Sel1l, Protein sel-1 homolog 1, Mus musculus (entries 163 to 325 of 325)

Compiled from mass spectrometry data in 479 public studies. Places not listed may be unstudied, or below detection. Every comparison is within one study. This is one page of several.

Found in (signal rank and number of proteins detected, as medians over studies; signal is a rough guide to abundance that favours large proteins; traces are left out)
  BMA3.1A7 cells; rank 2800 of 5500 (1 study)
  cortico-hippocampal neurons; rank 2300 of 3800 (1 study)
  CD8+ T cells; rank 3100 of 6700 (9 studies, middle half 2800 to 3800)
  gonadal adipose tissue; rank 3000 of 6400 (1 study)
  retina; rank 2800 of 5400 (6 studies, 1600 to 3700)
  brain; rank 2900 of 6000 (23 studies, middle half 2300 to 3600)
  Hepa 1-6 cells; rank 3300 of 7800 (1 study)
  cerebral cortex; rank 2800 of 5600 (10 studies, middle half 2400 to 3100)
  colon (Mus musculus with Citrobacter rodentium); rank 2600 of 4700 (1 study)
  pancreatic cancer cells; rank 3200 of 7100 (1 study)
  immortalized macrophages; rank 2700 of 4900 (1 study)
  spleen B cells; rank 2900 of 5900 (2 studies, 2800 to 3100)
  kidney tubules; rank 3000 of 6100 (2 studies, 2600 to 3400)
  γδT17 cells; rank 3000 of 6100 (1 study)
  cortex; rank 3200 of 6700 (1 study)
  mIMCD-3 cells; rank 2800 of 5100 (2 studies, 2500 to 3000)
  LM3 cells; rank 3000 of 5800 (1 study)
  glomerulus; rank 2500 of 4200 (3 studies, 1100 to 3600)
  kidney glomerulus; rank 3700 of 8800 (1 study)
  neural stem cells; rank 3200 of 6500 (2 studies, 2400 to 3900)
  T cells; rank 3100 of 6100 (3 studies, 2200 to 3400)
  prefrontal cortex; rank 3100 of 6200 (3 studies, 2800 to 3500)
  forepaw; rank 2300 of 3500 (1 study)
  cardiac outflow tract; rank 3100 of 6200 (1 study)
  kidney; rank 3200 of 6600 (13 studies, middle half 2400 to 3500)
  retinal progenitor cells; rank 2700 of 4700 (1 study)
  lung neutrophils; rank 2500 of 4000 (2 studies, 2200 to 2800)
  left ventricle; rank 2800 of 4800 (1 study)
  hippocampus; rank 2900 of 5300 (21 studies, middle half 2400 to 3300)
  Hoxb8-derived neutrophils; rank 2500 of 3900 (1 study)
  cortical GFP-negative cells; rank 2800 of 4700 (1 study)
  liver sinusoidal endothelial cells; rank 3300 of 6500 (1 study)
  cerebellum; rank 3200 of 6000 (5 studies, 2100 to 3700)
  E0771 cells; rank 3200 of 6000 (1 study)
  corpus callosum; rank 3000 of 5100 (2 studies, 2500 to 3400)
  pancreatic epithelial cells; rank 3000 of 5400 (1 study)
  right ventricle; rank 2900 of 4900 (1 study)
  dentate gyrus granule cell layer; rank 2500 of 3700 (1 study)
  embryonic stem cells; rank 3400 of 6600 (10 studies, middle half 3200 to 3800)
  heart left ventricle; rank 3000 of 5100 (1 study)
  subcutaneous white adipose tissue; rank 3300 of 6100 (3 studies, 3200 to 3800)
  skeletal muscle; rank 2600 of 3800 (3 studies, 1400 to 5100)
  astrocytes; rank 3600 of 6800 (2 studies, 2600 to 4500)
  brown adipose tissue; rank 3300 of 5700 (4 studies, 1600 to 4100)
  stomach; rank 3800 of 7700 (3 studies, 2800 to 4000)
  frontal cortex; rank 2800 of 4200 (1 study)
  Hoxb8 progenitor cells; rank 3000 of 4800 (1 study)
  diaphragm; rank 3400 of 6100 (1 study)
  quadriceps muscle; rank 2800 of 4000 (1 study)
  MEF cells; rank 3200 of 5100 (1 study)
  bEnd.3 cells; rank 3300 of 5300 (2 studies, 3200 to 3400)
  hypothalamus; rank 3800 of 7100 (3 studies, 3100 to 3900)
  heart; rank 3200 of 4900 (5 studies, 2900 to 4700)
  head; rank 3500 of 5800 (1 study)
  left atrium; rank 3400 of 5500 (1 study)
  posterior presomitic mesoderm; rank 4000 of 7400 (1 study)
  preCFU-E bone marrow progenitors; rank 3100 of 4400 (1 study)
  large intestine; rank 4000 of 7300 (1 study)
  activated splenocytes; rank 3300 of 5000 (1 study)
  bone marrow; rank 4100 of 7600 (2 studies, 3400 to 4800)
  pancreatic cancer organoids; rank 3300 of 5100 (1 study)
  right atrium; rank 3500 of 5500 (1 study)
  anterior presomitic mesoderm; rank 4100 of 7500 (1 study)
  marginal zone B cells; rank 3300 of 4900 (1 study)
  splenic marginal zone B cells; rank 3300 of 4900 (1 study)
  sciatic nerve; rank 3900 of 6700 (4 studies, 1500 to 4000)
  Th17 cells; rank 3800 of 6000 (1 study)
  somites; rank 4400 of 7500 (1 study)
  cancer-associated fibroblasts; rank 3800 of 5500 (1 study)
  thymus; rank 4500 of 7900 (2 studies)
  adipose tissue; rank 4200 of 6500 (1 study)
  pluripotent stem cells; rank 4500 of 7000 (1 study)
  muscle stem cells; rank 4500 of 6900 (1 study)
  mammary xenograft tumor (Homo sapiens with Mus musculus); rank 5300 of 8300 (1 study)

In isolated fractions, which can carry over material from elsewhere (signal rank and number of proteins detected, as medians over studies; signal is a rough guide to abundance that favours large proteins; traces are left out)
  intestine, integral membranes; rank 300 of 1900 (1 study)
  retina outer nuclear layer, outer nuclear layer; rank 430 of 3200 (1 study)
  placenta, extracellular vesicles; rank 350 of 1200 (1 study)
  kidney, integral membranes; rank 440 of 1700 (1 study)
  adipocytes, extracellular vesicles; rank 460 of 1800 (1 study)
  brain, membranes; rank 780 of 4300 (2 studies, 740 to 810)
  J774 macrophages, light membranes; rank 680 of 3100 (1 study)
  embryonic fibroblasts, membranes; rank 780 of 3700 (1 study)
  lung, extracellular vesicles; rank 670 of 2600 (1 study)
  bone marrow, membranes; rank 1200 of 8500 (1 study)
  bone marrow-derived macrophages, phagosomes; rank 610 of 2100 (1 study)
  retina photoreceptor segments, photoreceptor segments; rank 890 of 3000 (1 study)
  mesothelial cells, membranes; rank 1300 of 6000 (1 study)
  liver, nuclear extract; rank 1400 of 6500 (1 study)
  cerebral cortex, synaptosomes; rank 1400 of 4800 (1 study)
  liver, cytoplasm; rank 1700 of 6600 (1 study)
  small intestinal epithelial cells, membranes; rank 1700 of 6400 (1 study)
  lung, nuclear extract; rank 2000 of 7400 (1 study)
  kidney, nuclear extract; rank 2000 of 7200 (1 study)

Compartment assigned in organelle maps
  endoplasmic reticulum and golgi apparatus; E14TG2a cells
  endoplasmic reticulum; cortical neurons

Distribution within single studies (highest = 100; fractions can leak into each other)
  liver 100, brain 63, kidney 57
  MII oocytes 100, late 1-cell embryo 92, late 2-cell embryo 74, 4-cell embryo 61, down to blastocyst 21
  cultured microglia 100, BV-2 cells 72, microglia 24
  dorsal root ganglion 100, paw skin 52, sciatic nerve 24, dorsal spinal cord 23
  fractions of neural stem cells: nucleus 100, whole 73, cytosol 17
  fractions of 4T1 cells: motile vesicles 100, 2800 g pellet 72, blebbisomes 57, large extracellular vesicles 26, down to small extracellular vesicles 2

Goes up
  high-fat diet vs normal chow diet [aorta arch of adult male Ldlr-/- mice]: 1.7× (n=5)
  LPS + IL-4 stimulation vs naive [primary B cells from mouse lymph nodes, activated in culture]: 2.9× (n=3)
  activated vs naive [primary B cells from mouse lymph nodes]: 1.5× (n=3)
  LPS and IL-4 (24 h) vs naive [CD19+ B cells sorted from lymph nodes of adult C57BL/6 mice]: 2.3× (n=3)
  TLR9 ligand added vs none, in wild-type B cells stimulated with anti-IgM and anti-CD40 [splenic CD23+ B cells from mice, purified and stimulated in vitro]: 1.5× (n=4)
  TLR9 ligand added vs none, in Rock1 knockout B cells stimulated with anti-IgM and anti-CD40 [splenic CD23+ B cells from mice, purified and stimulated in vitro]: 1.4× (n=4)
  anti-CD40 + IL-4 (40 h) vs naive [B cells purified from lymph nodes of adult C57BL/6 mice]: 2.6× (n=3)
  anti-IgM (40 h) vs naive [B cells purified from lymph nodes of adult C57BL/6 mice]: 1.7× (n=3)
  anti-IgM + anti-CD40 (40 h) vs naive [B cells purified from lymph nodes of adult C57BL/6 mice]: 1.6× (n=3)
  anti-IgM + anti-CD40 + IL-4 (40 h) vs naive [B cells purified from lymph nodes of adult C57BL/6 mice]: 2.1× (n=3)
  anti-IgM + IL-4 (40 h) vs naive [B cells purified from lymph nodes of adult C57BL/6 mice]: 2.3× (n=3)
  Compound 27 Elovl1 inhibitor (5 days) vs vehicle [cytoplasmic fraction of bone marrow cells from INR leukemic mice co-cultured with bone marrow endothelial cells]: 1.6× (n=3)
  CD3/CD28 activation for 24 h vs non-stimulated, empty vector [primary CD4+ T cells from mice transduced with an empty vector]: 1.6× (n=4)
  CD3/CD28 activation for 48 h vs non-stimulated, empty vector [primary CD4+ T cells from mice transduced with an empty vector]: 1.9× (n=4)
  wild-type C. rodentium-attached cells (6 dpi) vs uninfected [EpCAM+ colonic epithelial cells sorted from distal colon of C57BL/6 mice]: 1.7× (n=3)
  CRM12 C. rodentium-attached cells (6 dpi) vs uninfected [EpCAM+ colonic epithelial cells sorted from distal colon of C57BL/6 mice]: 1.7× (n=3)
  Beng50 vs untreated, wild-type cells [cultured mouse cells with wild-type ZNG1]: 1.5× (n=4)
  CYLD-deficient vs wild-type, day 3 of reprogramming [mouse embryonic fibroblasts and early iPSC colonies during reprogramming with Yamanaka factors]: 1.8× (n=3)
  8 weeks high-fat diet vs 8 weeks regular chow [epididymal visceral white adipose tissue of mice]: 2× (n=5)
  4 weeks high-fat diet then 4 weeks chow vs 8 weeks regular chow [epididymal visceral white adipose tissue of mice]: 1.8× (n=5)
  AAV wild-type Rbm20 vs PBS, in wild-type mice [hearts of mice]: 1.3× (n=4)
  type 2 diabetes (DMSO vehicle) vs healthy control [hippocampus of adult mice]: 1.7× (n=4)
  high-fat diet-induced obesity vs chow-fed control [inguinal white adipose tissue of adult male C57BL/6J mice]: 1.6× (n=5)
  wild-type Citrobacter rodentium infection vs uninfected [intestinal epithelial cells isolated from the colon of mice]: 1.4× (n=2)
  SEKI melanoma xenograft cachexia vs tumour-free controls, males [liver of BALB/c nude mice]: 1.3× (n=2)
  APP NL-G-F knock-in vs wild type, 12 months old [CD11b-positive microglia isolated from cerebrum of mice]: 1.8× (n=3)
  postnatal day 15 vs day 10 [oocytes isolated from mouse ovaries]: 2.2× (n=6)
  ERK inhibitor (24 h) vs DMSO [primary myoblasts isolated from mouse gastrocnemius muscle and expanded in culture]: 1.6× (n=3)
  voluntary wheel running vs sedentary, female mice at ZT16 [quadriceps muscle of young mice]: 4.8× (n=3)
  zygotene vs leptotene spermatocytes [sorted male germ cells from mouse testis]: 2.5× (n=3)
  hypoxia vs normoxia, wild type [murine T cells]: 1.5× (n=4)

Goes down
  blastocyst vs full-grown oocyte [blastocysts from C57BL/6J female x PWK/PhJ male mice, cultured in vitro from 8-cell embryos vs full-grown oocytes of C57BL/6J female mice]: 11× (n=2)
  Lonp1 siRNA knockdown vs non-targeting siRNA, both in Clpp knockout cells [immortalized mouse embryonic fibroblasts]: quantified only in CLPP KO (n=3)
  48 h of epiblast-like cell induction vs untreated [mouse embryonic stem cells (E14TG2a) differentiated towards epiblast-like cells]: 3.2× (n=4)
  72 h of epiblast-like cell induction vs untreated [mouse embryonic stem cells (E14TG2a) differentiated towards epiblast-like cells]: 3× (n=4)
  epiblast-like stem cells (72 h) vs 2iL ground state [mouse E14Tg2a embryonic stem cells]: quantified only in 2iL ground state (n=3)
  2iL to serum/LIF for 3 days vs 2iL [mouse E14Tg2a embryonic stem cells]: quantified only in 2iL ground state (n=3)
  LPS (6 h) vs untreated [immortalized mouse macrophages (wild type)]: 2.1× (n=3)
  LPS (6 h) vs untreated, in MARCKS knockout cells [immortalized mouse macrophages with CRISPR MARCKS knockout]: 1.9× (n=3)
  DEN-induced tumor vs saline-treated liver [mitochondria isolated from liver of adult C3H/HeJ mice]: 1.7× (n=8)
  partial hepatectomy vs control [liver of mice]: 1.5× (n=7)
  Ndufs4 knockout vs non-targeting control [allograft tumors of mouse melanoma cells grown in C57BL/6 mice]: 1.5× (n=4)
  morula vs 8-cell embryo [mouse oocytes and preimplantation embryos]: 1.8× (n=3)
  valinomycin with oleic acid vs valinomycin alone [mouse NIH-3T3 fibroblasts]: quantified only in Valinomycin (n=3)
  cerulein-induced acute pancreatitis vs sham [pancreas of mice]: 1.5× (n=6)

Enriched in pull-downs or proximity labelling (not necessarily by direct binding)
  CD2-OST pull-down vs untagged wild-type control, non-stimulated [Strep-Tactin pull-downs from primary CD4+ T cells of mice]: quantified only in CD2-OST unstimulated (n=3)
  CD2-OST pull-down vs untagged wild-type control, both after 5 min anti-CD2 stimulation [Strep-Tactin pull-downs from primary CD4+ T cells of mice]: quantified only in CD2-OST anti-CD2 5 min (n=3)
  TurboID pull-down vs general negative control [TurboID streptavidin pull-downs from mouse embryonic fibroblast cells]: 2.7× (n=5)

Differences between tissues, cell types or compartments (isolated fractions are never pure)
  MoVes vs small EVs [extracellular vesicles from mouse 4T1 breast cancer cells]: 44× higher (n=3)
  MoVes vs large EVs [extracellular vesicles from mouse 4T1 breast cancer cells]: 3.3× higher (n=3)
  brain capillary fraction vs whole brain lysate [Mus musculus]: 1.5× higher (n=4)
  isolated brain endothelial cells vs full brain tissue [Mus musculus]: 1.6× higher (n=4)
  dentate gyrus granule cells vs CA pyramidal cells [Mus musculus]: 1.8× lower (n=2)
  dorsal spinal cord vs dorsal root ganglia [Mus musculus]: 4.4× lower (n=6)
  kidney vs liver, ZT4 [Mus musculus nuclear extract]: 1.5× lower (n=3)
  kidney vs liver, ZT7 [Mus musculus nuclear extract]: 2× lower (n=3)
  liver vs brain [Mus musculus]: 1.6× higher (n=2)
  liver vs brain [Mus musculus]: 1.5× higher (n=2)
  nucleus vs cytosol [mouse neural stem cells]: 5.8× higher (n=4)
  podocytes vs endothelial cells [Mus musculus]: 2× higher (n=5)
  outer nuclear layer vs photoreceptor segments, in control mice [Mus musculus]: 2.6× higher (n=6)

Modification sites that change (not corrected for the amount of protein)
  S71 phosphorylation (Q9Z2G6): dexamethasone vs untreated, both unstimulated [mouse 3T3-L1 adipocytes differentiated in culture]: 1.7× lower (n=4)